## serS serine--tRNA ligase, Haloferax volcanii

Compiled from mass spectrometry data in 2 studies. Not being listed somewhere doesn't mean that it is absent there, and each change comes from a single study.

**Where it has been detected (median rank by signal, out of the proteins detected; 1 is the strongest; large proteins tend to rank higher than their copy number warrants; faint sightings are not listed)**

cultured cells [no. 140 of 2200 (1 study)]

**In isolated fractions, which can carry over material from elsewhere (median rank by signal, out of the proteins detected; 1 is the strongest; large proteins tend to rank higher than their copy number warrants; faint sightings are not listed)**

cultured cells, soluble fraction [no. 210 of 2200 (1 study)]
cultured cells, membranes [no. 400 of 2200 (1 study)]